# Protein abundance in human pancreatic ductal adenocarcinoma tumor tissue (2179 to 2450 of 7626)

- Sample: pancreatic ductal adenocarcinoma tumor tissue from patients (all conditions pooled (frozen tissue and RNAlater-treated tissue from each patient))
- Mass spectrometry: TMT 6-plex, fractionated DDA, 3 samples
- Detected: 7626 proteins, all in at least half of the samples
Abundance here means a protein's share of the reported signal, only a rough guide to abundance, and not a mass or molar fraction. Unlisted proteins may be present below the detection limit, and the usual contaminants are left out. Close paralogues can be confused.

HDGFL3 (Hepatoma-derived growth factor-related protein 3): 69 ppm; WASHC2A (WASH complex subunit 2A): 69 ppm; SLC35B2 (Adenosine 3'-phospho 5'-phosphosulfate transporter 1): 69 ppm; PFDN6 (Prefoldin subunit 6): 69 ppm; ARHGEF6 (Rho guanine nucleotide exchange factor 6): 69 ppm; ASAP1 (Arf-GAP with SH3 domain, ANK repeat and PH domain-containing protein 1): 69 ppm; ADSS2 (Adenylosuccinate synthetase isozyme 2): 69 ppm; ARHGAP25 (Rho GTPase-activating protein 25): 69 ppm; STRN (Striatin): 69 ppm; RTN1 (Reticulon-1): 69 ppm; PSMB10 (Proteasome subunit beta type-10): 69 ppm; SFRP4 (Secreted frizzled-related protein 4): 69 ppm; NEDD8-MDP1 (NEDD8-MDP1 readthrough): 68 ppm; DDX24 (ATP-dependent RNA helicase DDX24): 68 ppm; BAG3 (BAG family molecular chaperone regulator 3): 68 ppm; MRE11 (Double-strand break repair protein MRE11): 68 ppm; PSME3 (Proteasome activator complex subunit 3): 68 ppm; DENND4C (DENN domain-containing protein 4C): 68 ppm; LMOD1 (Leiomodin-1): 68 ppm; GSTM1 (Glutathione S-transferase Mu 1): 68 ppm; SKIC8 (Superkiller complex protein 8): 68 ppm; TOMM40 (Mitochondrial import receptor subunit TOM40 homolog): 68 ppm; RTCA (RNA 3'-terminal phosphate cyclase): 68 ppm; PPP1CB (Serine/threonine-protein phosphatase PP1-beta catalytic subunit): 68 ppm; VCAM1 (Vascular cell adhesion protein 1): 68 ppm.
PBXIP1 (Pre-B-cell leukemia transcription factor-interacting protein 1): 68 ppm; TSN (Translin): 68 ppm; CLCNKA (Chloride channel protein ClC-Ka): 68 ppm; NCBP1 (Nuclear cap-binding protein subunit 1): 68 ppm; TMX4 (Thioredoxin-related transmembrane protein 4): 68 ppm; YTHDF3 (YTH domain-containing family protein 3): 68 ppm; MYL9 (Myosin regulatory light polypeptide 9): 68 ppm; MOV10 (Helicase MOV-10): 68 ppm; DCLK1 (Serine/threonine-protein kinase DCLK1): 68 ppm; SCRIB (Protein scribble homolog): 68 ppm; RANBP1 (Ran-specific GTPase-activating protein): 68 ppm; CD34 (Hematopoietic progenitor cell antigen CD34): 68 ppm; FKBP15 (FK506-binding protein 15): 68 ppm; PTMA (Prothymosin alpha): 68 ppm; USP10 (Ubiquitin carboxyl-terminal hydrolase 10): 68 ppm; UBA3 (NEDD8-activating enzyme E1 catalytic subunit): 67 ppm; ADAM10 (Disintegrin and metalloproteinase domain-containing protein 10): 67 ppm; NAT10 (RNA cytidine acetyltransferase): 67 ppm; AGT (Angiotensinogen): 67 ppm; UBE2D3 (Ubiquitin-conjugating enzyme E2 D3): 67 ppm; LGALS2 (Galectin-2): 67 ppm; TSNAX (Translin-associated protein X): 67 ppm; SCAMP3 (Secretory carrier-associated membrane protein 3): 67 ppm; ITGAL (Integrin alpha-L): 67 ppm; MAGT1 (Dolichyl-diphosphooligosaccharide--protein glycosyltransferase subunit MAGT1): 67 ppm.
QSOX1 (Sulfhydryl oxidase 1): 67 ppm; ZNF638 (Zinc finger protein 638): 67 ppm; CNPY2 (Protein canopy homolog 2): 67 ppm; PDCD6 (Programmed cell death protein 6): 67 ppm; RAB3GAP1 (Rab3 GTPase-activating protein catalytic subunit): 67 ppm; CPPED1 (Serine/threonine-protein phosphatase CPPED1): 67 ppm; ATXN2L (Ataxin-2-like protein): 67 ppm; PTPN12 (Tyrosine-protein phosphatase non-receptor type 12): 67 ppm; FOCAD (Focadhesin): 67 ppm; ACAD8 (Isobutyryl-CoA dehydrogenase, mitochondrial): 66 ppm; MAOA (Amine oxidase [flavin-containing] A): 66 ppm; GPR108 (Protein GPR108): 66 ppm; ACADS (Short-chain specific acyl-CoA dehydrogenase, mitochondrial): 66 ppm; DAD1 (Dolichyl-diphosphooligosaccharide--protein glycosyltransferase subunit DAD1): 66 ppm; ENPEP (Glutamyl aminopeptidase): 66 ppm; PLEK (Pleckstrin): 66 ppm; APOC3 (Apolipoprotein C-III): 66 ppm; HLA-DQA1 (HLA class II histocompatibility antigen, DQ alpha 1 chain): 66 ppm; NSUN2 (RNA cytosine C(5)-methyltransferase NSUN2): 66 ppm; MICALL2 (MICAL-like protein 2): 66 ppm; PDPR (Pyruvate dehydrogenase phosphatase regulatory subunit, mitochondrial): 66 ppm; EPS8 (Epidermal growth factor receptor kinase substrate 8): 66 ppm; C1QA (Complement C1q subcomponent subunit A): 66 ppm; GRIPAP1 (GRIP1-associated protein 1): 66 ppm; DNAJC10 (DnaJ homolog subfamily C member 10): 66 ppm.
EPDR1 (Mammalian ependymin-related protein 1): 66 ppm; ERAP2 (Endoplasmic reticulum aminopeptidase 2): 66 ppm; SPTA1 (Spectrin alpha chain, erythrocytic 1): 66 ppm; SPINK1 (Serine protease inhibitor Kazal-type 1): 65 ppm; FAM91A1 (Protein FAM91A1): 65 ppm; BCAM (Basal cell adhesion molecule): 65 ppm; IFIT1 (Antiviral innate immune response effector IFIT1): 65 ppm; NUP153 (Nuclear pore complex protein Nup153): 65 ppm; COX6C (Cytochrome c oxidase subunit 6C): 65 ppm; IAH1 (Isoamyl acetate-hydrolyzing esterase 1 homolog): 65 ppm; NDUFA13 (NADH dehydrogenase [ubiquinone] 1 alpha subcomplex subunit 13): 65 ppm; SH3BP1 (SH3 domain-binding protein 1): 65 ppm; ALDH5A1 (Succinate-semialdehyde dehydrogenase, mitochondrial): 65 ppm; FARSA (Phenylalanine--tRNA ligase alpha subunit): 65 ppm; HEBP2 (Heme-binding protein 2): 65 ppm; CIAPIN1 (Anamorsin): 65 ppm; ALDH1A3 (Retinaldehyde dehydrogenase 3): 65 ppm; APBB1IP (Amyloid beta A4 precursor protein-binding family B member 1-interacting protein): 65 ppm; ELAPOR1 (Endosome/lysosome-associated apoptosis and autophagy regulator 1): 65 ppm; DIAPH2 (Protein diaphanous homolog 2): 65 ppm; VPS25 (Vacuolar protein-sorting-associated protein 25): 65 ppm; NOP2 (28S rRNA (cytosine(4447)-C(5))-methyltransferase): 65 ppm; CHORDC1 (Cysteine and histidine-rich domain-containing protein 1): 65 ppm; TMEM165 (Putative divalent cation/proton antiporter TMEM165): 65 ppm; DDX18 (ATP-dependent RNA helicase DDX18): 65 ppm.
DARS2 (Aspartate--tRNA ligase, mitochondrial): 65 ppm; PSMB9 (Proteasome subunit beta type-9): 65 ppm; SNW1 (SNW domain-containing protein 1): 65 ppm; ITGA5 (Integrin alpha-5): 65 ppm; LMF2 (Lipase maturation factor 2): 64 ppm; DOCK5 (Dedicator of cytokinesis protein 5): 64 ppm; ENDOD1 (Endonuclease domain-containing 1 protein): 64 ppm; ARRB1 (Beta-arrestin-1): 64 ppm; FILIP1L (Filamin A-interacting protein 1-like): 64 ppm; ALYREF (THO complex subunit 4): 64 ppm; TSPO (Translocator protein): 64 ppm; SRSF9 (Serine/arginine-rich splicing factor 9): 64 ppm; NDUFS7 (NADH dehydrogenase [ubiquinone] iron-sulfur protein 7, mitochondrial): 64 ppm; ERMP1 (Endoplasmic reticulum metallopeptidase 1): 64 ppm; AP2S1 (AP-2 complex subunit sigma): 64 ppm; CPSF1 (Cleavage and polyadenylation specificity factor subunit 1): 64 ppm; MAP4K4 (Mitogen-activated protein kinase kinase kinase kinase 4): 64 ppm; MBOAT7 (Membrane-bound acylglycerophosphatidylinositol O-acyltransferase MBOAT7): 64 ppm; CDK11B (Cyclin-dependent kinase 11B): 64 ppm; GTPBP4 (GTP-binding protein 4): 64 ppm; RBM12 (RNA-binding protein 12): 64 ppm; TRAPPC4 (Trafficking protein particle complex subunit 4): 64 ppm; ACAP2 (Arf-GAP with coiled-coil, ANK repeat and PH domain-containing protein 2): 64 ppm; KPNA6 (Importin subunit alpha-7): 64 ppm; UBA5 (Ubiquitin-like modifier-activating enzyme 5): 64 ppm.
SRSF3 (Serine/arginine-rich splicing factor 3): 64 ppm; PDCD11 (Protein RRP5 homolog): 63 ppm; GRK2 (Beta-adrenergic receptor kinase 1): 63 ppm; LGALS9/LGALS9C/LGALS9B (Galectin-9): 63 ppm; PLD3 (5'-3' exonuclease PLD3): 63 ppm; PSAT1 (Phosphoserine aminotransferase): 63 ppm; NCF4 (Neutrophil cytosol factor 4): 63 ppm; DPP4 (Dipeptidyl peptidase 4): 63 ppm; RRP12 (RRP12-like protein): 63 ppm; HSD17B2 (17-beta-hydroxysteroid dehydrogenase type 2): 63 ppm; TRIM21 (E3 ubiquitin-protein ligase TRIM21): 63 ppm; COX7C (Cytochrome c oxidase subunit 7C, mitochondrial): 63 ppm; PDCD10 (Programmed cell death protein 10): 63 ppm; SNX27 (Sorting nexin-27): 63 ppm; COG3 (Conserved oligomeric Golgi complex subunit 3): 63 ppm; ITGA11 (Integrin alpha-11): 63 ppm; WDR37 (WD repeat-containing protein 37): 63 ppm; ARFGEF2 (Brefeldin A-inhibited guanine nucleotide-exchange protein 2): 63 ppm; U2AF1 (Splicing factor U2AF 35 kDa subunit): 63 ppm; MCCC2 (Methylcrotonoyl-CoA carboxylase beta chain, mitochondrial): 63 ppm; IRF3 (Interferon regulatory factor 3): 63 ppm; PEF1 (Peflin): 63 ppm; AKAP13 (A-kinase anchor protein 13): 62 ppm; EXOC7 (Exocyst complex component 7): 62 ppm; ADSL (Adenylosuccinate lyase): 62 ppm.
BTF3 (Transcription factor BTF3): 62 ppm; XPO4 (Exportin-4): 62 ppm; TSPAN9 (Tetraspanin-9): 62 ppm; PIN1 (Peptidyl-prolyl cis-trans isomerase NIMA-interacting 1): 62 ppm; UBE2O ((E3-independent) E2 ubiquitin-conjugating enzyme): 62 ppm; GPX4 (Phospholipid hydroperoxide glutathione peroxidase GPX4): 62 ppm; PARP9 (Protein mono-ADP-ribosyltransferase PARP9): 62 ppm; RER1 (Protein RER1): 62 ppm; FECH (Ferrochelatase, mitochondrial): 62 ppm; BACC1 (BPTF-associated chromatin complex component 1): 62 ppm; METAP2 (Methionine aminopeptidase 2): 62 ppm; TMTC3 (Protein O-mannosyl-transferase TMTC3): 62 ppm; TACC1 (Transforming acidic coiled-coil-containing protein 1): 62 ppm; CFTR (Cystic fibrosis transmembrane conductance regulator): 61 ppm; STAMBP (STAM-binding protein): 61 ppm; NAE1 (NEDD8-activating enzyme E1 regulatory subunit): 61 ppm; INS (Insulin): 61 ppm; PEPD (Xaa-Pro dipeptidase): 61 ppm; DPAGT1 (UDP-N-acetylglucosamine--dolichyl-phosphate N-acetylglucosaminephosphotransferase): 61 ppm; ARHGEF2 (Rho guanine nucleotide exchange factor 2): 61 ppm; DCXR (L-xylulose reductase): 61 ppm; MRPL1 (Large ribosomal subunit protein uL1m): 61 ppm; WDR44 (WD repeat-containing protein 44): 61 ppm; UAP1L1 (UDP-N-acetylhexosamine pyrophosphorylase-like protein 1): 61 ppm; UBE3C (Ubiquitin-protein ligase E3C): 61 ppm.
MOB1A/MOB1B (MOB kinase activator 1A): 61 ppm; GEMIN5 (Gem-associated protein 5): 61 ppm; ARFGAP2 (ADP-ribosylation factor GTPase-activating protein 2): 61 ppm; NDUFV3 (NADH dehydrogenase [ubiquinone] flavoprotein 3, mitochondrial): 61 ppm; ACP1 (Low molecular weight phosphotyrosine protein phosphatase): 61 ppm; LYPLA2 (Acyl-protein thioesterase 2): 61 ppm; SON (Protein SON): 61 ppm; PRPF31 (U4/U6 small nuclear ribonucleoprotein Prp31): 61 ppm; LSM2 (U6 snRNA-associated Sm-like protein LSm2): 61 ppm; NDUFA8 (NADH dehydrogenase [ubiquinone] 1 alpha subcomplex subunit 8): 60 ppm; FOLH1 (Glutamate carboxypeptidase 2): 60 ppm; APAF1 (Apoptotic protease-activating factor 1): 60 ppm; C1QB (Complement C1q subcomponent subunit B): 60 ppm; CHAMP1 (Chromosome alignment-maintaining phosphoprotein 1): 60 ppm; MAN1A1 (Mannosyl-oligosaccharide 1,2-alpha-mannosidase IA): 60 ppm; OGT (UDP-N-acetylglucosamine--peptide N-acetylglucosaminyltransferase 110 kDa subunit): 60 ppm; SDC2 (Syndecan-2): 60 ppm; ATL2 (Atlastin-2): 60 ppm; PACS1 (Phosphofurin acidic cluster sorting protein 1): 60 ppm; PYM1 (Partner of Y14 and mago): 60 ppm; FAM114A2 (Protein FAM114A2): 60 ppm; TUBGCP2 (Gamma-tubulin complex component 2): 60 ppm; NIPBL (Nipped-B-like protein): 60 ppm; TBC1D15 (TBC1 domain family member 15): 60 ppm; TMBIM6 (Bax inhibitor 1): 59 ppm.
MFSD10 (Major facilitator superfamily domain-containing protein 10): 59 ppm; ANK1 (Ankyrin-1): 59 ppm; PSMB5 (Proteasome subunit beta type-5): 59 ppm; STING1 (Stimulator of interferon genes protein): 59 ppm; SUPT5H (Transcription elongation factor SPT5): 59 ppm; TAPBP (Tapasin): 59 ppm; MSH2 (DNA mismatch repair protein Msh2): 59 ppm; ECI2 (Enoyl-CoA delta isomerase 2): 59 ppm; BUB3 (Mitotic checkpoint protein BUB3): 59 ppm; GYS1 (Glycogen [starch] synthase, muscle): 59 ppm; OS9 (Protein OS-9): 59 ppm; NTPCR (Cancer-related nucleoside-triphosphatase): 59 ppm; AP1M2 (AP-1 complex subunit mu-2): 59 ppm; ANP32E (Acidic leucine-rich nuclear phosphoprotein 32 family member E): 59 ppm; F11R (Junctional adhesion molecule A): 59 ppm; LUZP1 (Leucine zipper protein 1): 59 ppm; AK4 (Adenylate kinase 4, mitochondrial): 59 ppm; ILVBL (2-hydroxyacyl-CoA lyase 2): 59 ppm; GPRC5A (Retinoic acid-induced protein 3): 58 ppm; DIS3 (Exosome complex exonuclease RRP44): 58 ppm; CYP51A1 (Lanosterol 14-alpha demethylase): 58 ppm; AGA (N(4)-(beta-N-acetylglucosaminyl)-L-asparaginase): 58 ppm; SLC27A1 (Long-chain fatty acid transport protein 1): 58 ppm; EDC4 (Enhancer of mRNA-decapping protein 4): 58 ppm; AQR (RNA helicase aquarius): 58 ppm.
SLMAP (Sarcolemmal membrane-associated protein): 58 ppm; WDR82 (WD repeat-containing protein 82): 58 ppm; NECAP2 (Adaptin ear-binding coat-associated protein 2): 58 ppm; PRKCB (Protein kinase C beta type): 58 ppm; RABEP1 (Rab GTPase-binding effector protein 1): 58 ppm; LRRC15 (Leucine-rich repeat-containing protein 15): 58 ppm; CHP1 (Calcineurin B homologous protein 1): 58 ppm; CSTF2 (Cleavage stimulation factor subunit 2): 58 ppm; FTO (Alpha-ketoglutarate-dependent dioxygenase FTO): 58 ppm; CSNK2A2 (Casein kinase II subunit alpha'): 58 ppm; STX5 (Syntaxin-5): 58 ppm; VAV2 (Guanine nucleotide exchange factor VAV2): 58 ppm; MGST1 (Microsomal glutathione S-transferase 1): 58 ppm; PREX1 (Phosphatidylinositol 3,4,5-trisphosphate-dependent Rac exchanger 1 protein): 58 ppm; ATP5F1E/ATP5F1EP2 (ATP synthase F(1) complex subunit epsilon, mitochondrial): 58 ppm; CLCC1 (Chloride channel CLIC-like protein 1): 58 ppm; GOLM2 (Protein GOLM2): 57 ppm; MCM3 (DNA replication licensing factor MCM3): 57 ppm; HMGCL (Hydroxymethylglutaryl-CoA lyase, mitochondrial): 57 ppm; MYG1 (MYG1 exonuclease): 57 ppm; PARVG (Gamma-parvin): 57 ppm; MPI (Mannose-6-phosphate isomerase): 57 ppm; UMPS (Uridine 5'-monophosphate synthase): 57 ppm; PLRG1 (Pleiotropic regulator 1): 57 ppm; TTC38 (Tetratricopeptide repeat protein 38): 57 ppm.
DHRS4 (Dehydrogenase/reductase SDR family member 4): 57 ppm; NFIC (Nuclear factor 1 C-type): 57 ppm; RBBP9 (Serine hydrolase RBBP9): 57 ppm; IER3IP1 (Immediate early response 3-interacting protein 1): 57 ppm; RHOC (Rho-related GTP-binding protein RhoC): 57 ppm; STK39 (STE20/SPS1-related proline-alanine-rich protein kinase): 57 ppm; COG4 (Conserved oligomeric Golgi complex subunit 4): 57 ppm; GOPC (Golgi-associated PDZ and coiled-coil motif-containing protein): 57 ppm; TBK1 (Serine/threonine-protein kinase TBK1): 57 ppm; PSMB2 (Proteasome subunit beta type-2): 57 ppm; WBP11 (WW domain-binding protein 11): 57 ppm; DNM1 (Dynamin-1): 57 ppm; CPSF7 (Cleavage and polyadenylation specificity factor subunit 7): 57 ppm; PIK3AP1 (Phosphoinositide 3-kinase adapter protein 1): 57 ppm; ITGB6 (Integrin beta-6): 57 ppm; GBP2 (Guanylate-binding protein 2): 57 ppm; CEACAM5 (Cell adhesion molecule CEACAM5): 57 ppm; CD93 (Complement component C1q receptor): 57 ppm; DNAJC7 (DnaJ homolog subfamily C member 7): 57 ppm; ATP2C1 (Calcium-transporting ATPase type 2C member 1): 57 ppm; MST1/MST1L (Hepatocyte growth factor-like protein): 56 ppm; AIDA (Axin interactor, dorsalization-associated protein): 56 ppm.